Title: RGD1561590 (RCG23529, isoform CRA_a), Rattus norvegicus

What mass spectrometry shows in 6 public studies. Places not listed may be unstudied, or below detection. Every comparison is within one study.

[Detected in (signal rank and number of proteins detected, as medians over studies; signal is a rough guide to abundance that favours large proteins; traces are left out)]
• spermatocytes	rank 620 of 4300 (1 study)
• spermatids	rank 760 of 4200 (1 study)
• Sertoli cells	rank 930 of 4400 (1 study)
• PC12 cells	rank 1600 of 3600 (1 study)
• heart	rank 2900 of 6700 (1 study)
• heart primordium	rank 3200 of 7200 (1 study)
• primitive heart tube	rank 3300 of 7100 (1 study)
• thymus	rank 2500 of 3800 (1 study)

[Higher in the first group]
• 3 days of differentiation vs undifferentiated myoblasts [membrane-enriched fraction of rat L6 myoblast cell line differentiated into myotubes]: 1.5-fold (n=3)
• 7-day myotubes vs undifferentiated myoblasts [membrane-enriched fraction of rat L6 myoblast cell line differentiated into myotubes]: 1.6-fold (n=3)